## Lysosome-associated membrane glycoprotein 1 (LAMP1), Gallus gallus

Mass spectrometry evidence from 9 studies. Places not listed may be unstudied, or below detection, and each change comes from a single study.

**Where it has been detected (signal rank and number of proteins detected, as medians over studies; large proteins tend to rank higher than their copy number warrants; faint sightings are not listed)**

embryonic fibroblasts  no. 780 of 2300 (1 study)
chondrogenic micromass culture  no. 1300 of 5900 (1 study)
upper beak epithelium  no. 920 of 1500 (1 study)
midbrain  no. 2000 of 5800 (1 study)
liver  no. 2100 of 5300 (1 study)
DF-1 cells  no. 1800 of 2800 (1 study)
DF-1 cells (Gallus gallus with Infectious bursal disease virus)  no. 1800 of 2900 (1 study)
bursa of Fabricius (Gallus gallus with Reticuloendotheliosis virus)  no. 3700 of 5600 (1 study)
brain  no. 4400 of 6300 (1 study)

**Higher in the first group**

day 15 vs day 1 of chondrogenic culture, in chondrogenic micromass cultures from chicken embryonic limb bud chondroprogenitor cells: 6x (n=3)
day 6 vs day 1 of chondrogenic culture, in chondrogenic micromass cultures from chicken embryonic limb bud chondroprogenitor cells: 2.7x (n=3)

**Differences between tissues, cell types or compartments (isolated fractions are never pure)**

migrasomes (collagen) vs cell body, in Gallus gallus embryo cells: 3.2x higher (n=3)
migrasomes (trypsin) vs cell body, in Gallus gallus embryo cells: 2.7x higher (n=2)